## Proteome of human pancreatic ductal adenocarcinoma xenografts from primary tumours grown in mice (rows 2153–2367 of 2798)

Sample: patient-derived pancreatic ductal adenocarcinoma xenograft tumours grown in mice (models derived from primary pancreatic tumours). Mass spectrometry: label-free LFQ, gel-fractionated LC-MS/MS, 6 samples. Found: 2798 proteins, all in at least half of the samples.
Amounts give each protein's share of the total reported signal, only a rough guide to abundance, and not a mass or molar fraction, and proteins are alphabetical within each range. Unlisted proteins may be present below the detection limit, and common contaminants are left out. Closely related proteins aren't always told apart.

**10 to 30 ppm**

| Gene name | Protein | Matched species |
| --- | --- | --- |
| AAMP | Angio-associated migratory cell protein | Homo sapiens |
| Acadm | Medium-chain specific acyl-CoA dehydrogenase, mitochondrial | Mus musculus |
| Acot9/Acot10 | Acyl-coenzyme A thioesterase 9, mitochondrial | Mus musculus |
| ADPGK | ADP-dependent glucokinase | Homo sapiens |
| ADPRS | ADP-ribosylhydrolase ARH3 | Homo sapiens |
| AGRN | Agrin | Homo sapiens |
| AKT1 | RAC-alpha serine/threonine-protein kinase | Homo sapiens |
| Apex1 | DNA repair nuclease/redox regulator APEX1 | Mus musculus |
| APOBEC3C | DNA dC->dU-editing enzyme APOBEC-3C | Homo sapiens |
| Arap1 | Arf-GAP with Rho-GAP domain, ANK repeat and PH domain-containing protein 1 | Mus musculus |
| Arg1 | Arginase-1 | Mus musculus |
| ARMT1 | Damage-control phosphatase ARMT1 | Homo sapiens |
| Arpin | Arpin | Mus musculus |
| Asph | Aspartyl/asparaginyl beta-hydroxylase | Mus musculus |
| ATG3 | Ubiquitin-like-conjugating enzyme ATG3 | Homo sapiens |
| Atp2a2 | Sarcoplasmic/endoplasmic reticulum calcium ATPase 2 | Mus musculus |
| Atp5pf | ATP synthase peripheral stalk subunit F6, mitochondrial | Mus musculus |
| ATP6V1A | V-type proton ATPase catalytic subunit A | Homo sapiens |
| Bet1l | BET1-like protein | Mus musculus |
| Bin1 | Myc box-dependent-interacting protein 1 | Mus musculus |
| BPHL | Serine hydrolase BPHL | Homo sapiens |
| Capn1 | Calpain-1 catalytic subunit | Mus musculus |
| CAVIN3 | Caveolae-associated protein 3 | Homo sapiens |
| Cct6a | T-complex protein 1 subunit zeta | Mus musculus |
| Cd180 | CD180 antigen | Mus musculus |
| Cd9 | CD9 antigen | Mus musculus |
| CHCHD1 | Small ribosomal subunit protein mS37 | Homo sapiens |
| Cisd1 | CDGSH iron-sulfur domain-containing protein 1 | Mus musculus |
| COMMD5 | COMM domain-containing protein 5 | Homo sapiens |
| Commd6 | COMM domain-containing protein 6 | Mus musculus |
| Commd9 | COMM domain-containing protein 9 | Mus musculus |
| COMTD1 | Catechol O-methyltransferase domain-containing protein 1 | Homo sapiens |
| COPS7B | COP9 signalosome complex subunit 7b | Homo sapiens |
| Cpn2 | Carboxypeptidase N subunit 2 | Mus musculus |
| CPSF3 | Cleavage and polyadenylation specificity factor subunit 3 | Homo sapiens |
| CTSA | Lysosomal protective protein | Homo sapiens |
| DAP3 | Small ribosomal subunit protein mS29 | Homo sapiens |
| Dctn2 | Dynactin subunit 2 | Mus musculus |
| Dctn4 | Dynactin subunit 4 | Mus musculus |
| Ddah2 | Putative hydrolase DDAH2 | Mus musculus |
| DDRGK1 | DDRGK domain-containing protein 1 | Homo sapiens |
| DHFR/DHFR2 | Dihydrofolate reductase | Homo sapiens |
| DHRS7B | Dehydrogenase/reductase SDR family member 7B | Homo sapiens |
| EDC4 | Enhancer of mRNA-decapping protein 4 | Homo sapiens |
| EMC10 | ER membrane protein complex subunit 10 | Homo sapiens |
| ENTPD5/ANKRD36B/ANKRD20A3P/… | Nucleoside diphosphate phosphatase ENTPD5 | Homo sapiens |
| Epn1 | Epsin-1 | Mus musculus |
| Eps15l1 | Epidermal growth factor receptor substrate 15-like 1 | Mus musculus |
| EXOC1 | Exocyst complex component 1 | Homo sapiens |
| EXOC5 | Exocyst complex component 5 | Homo sapiens |
| FAM136A | Protein FAM136A | Homo sapiens |
| FAM91A1/LINC00869 | Protein FAM91A1 | Homo sapiens |
| Fh | Fumarate hydratase, mitochondrial | Mus musculus |
| FIP1L1 | Pre-mRNA 3'-end-processing factor FIP1 | Homo sapiens |
| GADD45GIP1 | Large ribosomal subunit protein mL64 | Homo sapiens |
| Galk2 | N-acetylgalactosamine kinase | Mus musculus |
| Gars1 | Glycine--tRNA ligase | Mus musculus |
| GBA1 | Lysosomal acid glucosylceramidase | Homo sapiens |
| GBP1/GBP3 | Guanylate-binding protein 1 | Homo sapiens |
| Gla | Alpha-galactosidase A | Mus musculus |
| Gng12 | Guanine nucleotide-binding protein G(I)/G(S)/G(O) subunit gamma-12 | Mus musculus |
| GNL1 | Guanine nucleotide-binding protein-like 1 | Homo sapiens |
| GOLGA2 | Golgin subfamily A member 2 | Homo sapiens |
| GOLGA3 | Golgin subfamily A member 3 | Homo sapiens |
| GPD1L | Glycerol-3-phosphate dehydrogenase 1-like protein | Homo sapiens |
| Grcc10 | Protein C10 | Mus musculus |
| Gstm5 | Glutathione S-transferase Mu 5 | Mus musculus |
| Gstt1 | Glutathione S-transferase theta-1 | Mus musculus |
| GSTT2B/GSTT2 | Glutathione S-transferase theta-2B | Homo sapiens |
| HDGFL2 | Hepatoma-derived growth factor-related protein 2 | Homo sapiens |
| HDHD5 | Haloacid dehalogenase-like hydrolase domain-containing 5 | Homo sapiens |
| HEATR1 | HEAT repeat-containing protein 1 | Homo sapiens |
| HEXIM1 | Protein HEXIM1 | Homo sapiens |
| HGS | Hepatocyte growth factor-regulated tyrosine kinase substrate | Homo sapiens |
| Hibadh | 3-hydroxyisobutyrate dehydrogenase, mitochondrial | Mus musculus |
| HS1BP3 | HCLS1-binding protein 3 | Homo sapiens |
| Hsd11b1 | 11-beta-hydroxysteroid dehydrogenase 1 | Mus musculus |
| Hsd17b4 | Peroxisomal multifunctional enzyme type 2 | Mus musculus |
| HSPA2 | Heat shock-related 70 kDa protein 2 | Homo sapiens |
| Iah1 | Isoamyl acetate-hydrolyzing esterase 1 homolog | Mus musculus |
| Immt | MICOS complex subunit Mic60 | Mus musculus |
| Inpp5d | Phosphatidylinositol 3,4,5-trisphosphate 5-phosphatase 1 | Mus musculus |
| IPO4 | Importin-4 | Homo sapiens |
| ISG20 | Interferon-stimulated gene 20 kDa protein | Homo sapiens |
| ISOC1 | Isochorismatase domain-containing protein 1 | Homo sapiens |
| Kars1 | Lysine--tRNA ligase | Mus musculus |
| LARP1 | La-related protein 1 | Homo sapiens |
| LGALS9/LGALS9B/LGALS9C | Galectin-9 | Homo sapiens |
| LRPAP1 | Alpha-2-macroglobulin receptor-associated protein | Homo sapiens |
| LYRM4 | LYR motif-containing protein 4 | Homo sapiens |
| M6pr | Cation-dependent mannose-6-phosphate receptor | Mus musculus |
| MAN2A1/MAN2A2 | Alpha-mannosidase 2 | Homo sapiens |
| MAVS | Mitochondrial antiviral-signaling protein | Homo sapiens |
| MBOAT7 | Membrane-bound acylglycerophosphatidylinositol O-acyltransferase MBOAT7 | Homo sapiens |
| MCCC1 | Methylcrotonoyl-CoA carboxylase subunit alpha, mitochondrial | Homo sapiens |
| MDP1 | Magnesium-dependent phosphatase 1 | Homo sapiens |
| MEAK7 | MTOR-associated protein MEAK7 | Homo sapiens |
| MECP2 | Methyl-CpG-binding protein 2 | Homo sapiens |
| Mesd | LRP chaperone MESD | Mus musculus |
| Mff | Mitochondrial fission factor | Mus musculus |
| MIEN1 | Migration and invasion enhancer 1 | Homo sapiens |
| Mpc2 | Mitochondrial pyruvate carrier 2 | Mus musculus |
| MRPL37 | Large ribosomal subunit protein mL37 | Homo sapiens |
| MRPL45 | Large ribosomal subunit protein mL45 | Homo sapiens |
| MRPS11 | Small ribosomal subunit protein uS11m | Homo sapiens |
| MRPS18B | Small ribosomal subunit protein mS40 | Homo sapiens |
| MRPS26 | Small ribosomal subunit protein mS26 | Homo sapiens |
| MRPS33 | Small ribosomal subunit protein mS33 | Homo sapiens |
| MTHFS | 5-formyltetrahydrofolate cyclo-ligase | Homo sapiens |
| MUC2 | Mucin-2 | Homo sapiens |
| MYBBP1A | Myb-binding protein 1A | Homo sapiens |
| Mylk | Myosin light chain kinase, smooth muscle | Mus musculus |
| MYO5C | Unconventional myosin-Vc | Homo sapiens |
| Nagk | N-acetyl-D-glucosamine kinase | Mus musculus |
| Nans | N-acetylneuraminate-9-phosphate synthase | Mus musculus |
| NCSTN | Nicastrin | Homo sapiens |
| Ndufa10 | NADH dehydrogenase [ubiquinone] 1 alpha subcomplex subunit 10, mitochondrial | Mus musculus |
| Ndufs3 | NADH dehydrogenase [ubiquinone] iron-sulfur protein 3, mitochondrial | Mus musculus |
| Nes | Nestin | Mus musculus |
| NHLRC2 | NHL repeat-containing protein 2 | Homo sapiens |
| Nipsnap2 | Protein NipSnap homolog 2 | Mus musculus |
| NMI | N-myc-interactor | Homo sapiens |
| NOP16 | Nucleolar protein 16 | Homo sapiens |
| Npc1 | NPC intracellular cholesterol transporter 1 | Mus musculus |
| NPTN | Neuroplastin | Homo sapiens |
| NQO2 | Ribosyldihydronicotinamide dehydrogenase [quinone] | Homo sapiens |
| NUBP2 | Cytosolic Fe-S cluster assembly factor NUBP2 | Homo sapiens |
| NUBPL | Iron-sulfur cluster transfer protein NUBPL | Homo sapiens |
| Nucb1 | Nucleobindin-1 | Mus musculus |
| NUDT16 | U8 snoRNA-decapping enzyme | Homo sapiens |
| Nudt3 | Diphosphoinositol polyphosphate phosphohydrolase 1 | Mus musculus |
| NUP107 | Nuclear pore complex protein Nup107 | Homo sapiens |
| NUP214 | Nuclear pore complex protein Nup214 | Homo sapiens |
| OASL | 2'-5'-oligoadenylate synthase-like protein | Homo sapiens |
| OSBPL3 | Oxysterol-binding protein-related protein 3 | Homo sapiens |
| OSBPL9 | Oxysterol-binding protein-related protein 9 | Homo sapiens |
| PARP9 | Protein mono-ADP-ribosyltransferase PARP9 | Homo sapiens |
| PC | Pyruvate carboxylase, mitochondrial | Homo sapiens |
| Pcyox1 | Prenylcysteine oxidase 1 | Mus musculus |
| Pdhb | Pyruvate dehydrogenase E1 component subunit beta, mitochondrial | Mus musculus |
| Pef1 | Peflin | Mus musculus |
| Pi4k2a | Phosphatidylinositol 4-kinase type 2-alpha | Mus musculus |
| PIGS | GPI-anchor transamidase component PIGS | Homo sapiens |
| Pik3r4 | Phosphoinositide 3-kinase regulatory subunit 4 | Mus musculus |
| Plaa | Phospholipase A-2-activating protein | Mus musculus |
| Plgrkt | Plasminogen receptor (KT) | Mus musculus |
| PLOD1 | Procollagen-lysine,2-oxoglutarate 5-dioxygenase 1 | Homo sapiens |
| Plod1 | Procollagen-lysine,2-oxoglutarate 5-dioxygenase 1 | Mus musculus |
| POLDIP3 | Polymerase delta-interacting protein 3 | Homo sapiens |
| PPP2R5D | Serine/threonine-protein phosphatase 2A 56 kDa regulatory subunit delta isoform | Homo sapiens |
| PRR15L | Proline-rich protein 15-like protein | Homo sapiens |
| Psmb9 | Proteasome subunit beta type-9 | Mus musculus |
| Psmd13 | 26S proteasome non-ATPase regulatory subunit 13 | Mus musculus |
| Psme2 | Proteasome activator complex subunit 2 | Mus musculus |
| PTER | N-acetyltaurine hydrolase | Homo sapiens |
| Ptges | Prostaglandin E synthase | Mus musculus |
| PTPN23 | Tyrosine-protein phosphatase non-receptor type 23 | Homo sapiens |
| PXN | Paxillin | Homo sapiens |
| RAB3GAP1 | Rab3 GTPase-activating protein catalytic subunit | Homo sapiens |
| RAD23A | UV excision repair protein RAD23 homolog A | Homo sapiens |
| Rai14 | Ankycorbin | Mus musculus |
| Ralb | Ras-related protein Ral-B | Mus musculus |
| RANBP3 | Ran-binding protein 3 | Homo sapiens |
| RELA | Transcription factor p65 | Homo sapiens |
| RIGI | Antiviral innate immune response receptor RIG-I | Homo sapiens |
| Rnpep | Aminopeptidase B | Mus musculus |
| RPL7L1 | Ribosomal protein uL30-like | Homo sapiens |
| RPS6KA4 | Ribosomal protein S6 kinase alpha-4 | Homo sapiens |
| RTCA | RNA 3'-terminal phosphate cyclase | Homo sapiens |
| Rtn3 | Reticulon-3 | Mus musculus |
| SEC24B | Protein transport protein Sec24B | Homo sapiens |
| SEC24D | Protein transport protein Sec24D | Homo sapiens |
| Serpina6 | Corticosteroid-binding globulin | Mus musculus |
| Sirt2 | NAD-dependent protein deacetylase sirtuin-2 | Mus musculus |
| SKIC2 | Superkiller complex protein 2 | Homo sapiens |
| Slc25a11 | Mitochondrial 2-oxoglutarate/malate carrier protein | Mus musculus |
| SLC44A2 | Choline transporter-like protein 2 | Homo sapiens |
| Snw1 | SNW domain-containing protein 1 | Mus musculus |
| SNX17 | Sorting nexin-17 | Homo sapiens |
| Snx18 | Sorting nexin-18 | Mus musculus |
| SPAG9 | C-Jun-amino-terminal kinase-interacting protein 4 | Homo sapiens |
| Srp9 | Signal recognition particle 9 kDa protein | Mus musculus |
| SRSF11 | Serine/arginine-rich splicing factor 11 | Homo sapiens |
| STIM1 | Stromal interaction molecule 1 | Homo sapiens |
| STXBP3 | Syntaxin-binding protein 3 | Homo sapiens |
| SULT1A1/SULT1A2 | Sulfotransferase 1A1 | Homo sapiens |
| SUN2 | SUN domain-containing protein 2 | Homo sapiens |
| Susd2 | Sushi domain-containing protein 2 | Mus musculus |
| Swap70 | Switch-associated protein 70 | Mus musculus |
| Tapbp | Tapasin | Mus musculus |
| Tcp1 | T-complex protein 1 subunit alpha | Mus musculus |
| TFF3 | Trefoil factor 3 | Homo sapiens |
| TGOLN2 | Trans-Golgi network integral membrane protein 2 | Homo sapiens |
| TMA16 | Translation machinery-associated protein 16 | Homo sapiens |
| TMEM70 | Transmembrane protein 70, mitochondrial | Homo sapiens |
| TMX3 | Protein disulfide-isomerase TMX3 | Homo sapiens |
| Tns1 | Tensin-1 | Mus musculus |
| TPPP3 | Tubulin polymerization-promoting protein family member 3 | Homo sapiens |
| TRADD | Tumor necrosis factor receptor type 1-associated DEATH domain protein | Homo sapiens |
| TRAM1 | Translocating chain-associated membrane protein 1 | Homo sapiens |
| Trappc4 | Trafficking protein particle complex subunit 4 | Mus musculus |
| TRAPPC5 | Trafficking protein particle complex subunit 5 | Homo sapiens |
| Trim28 | Transcription intermediary factor 1-beta | Mus musculus |
| TRIP12 | E3 ubiquitin-protein ligase TRIP12 | Homo sapiens |
| TSPAN8 | Tetraspanin-8 | Homo sapiens |
| TXNRD2 | Thioredoxin reductase 2, mitochondrial | Homo sapiens |
| Uap1l1 | UDP-N-acetylhexosamine pyrophosphorylase-like protein 1 | Mus musculus |
| UBA5 | Ubiquitin-like modifier-activating enzyme 5 | Homo sapiens |
| UBXN1 | UBX domain-containing protein 1 | Homo sapiens |
| Ugdh | UDP-glucose 6-dehydrogenase | Mus musculus |
| USP24 | Ubiquitin carboxyl-terminal hydrolase 24 | Homo sapiens |
| UTRN | Utrophin | Homo sapiens |
| VAV2 | Guanine nucleotide exchange factor VAV2 | Homo sapiens |
| Vps18 | Vacuolar protein sorting-associated protein 18 homolog | Mus musculus |
| WASHC5 | WASH complex subunit 5 | Homo sapiens |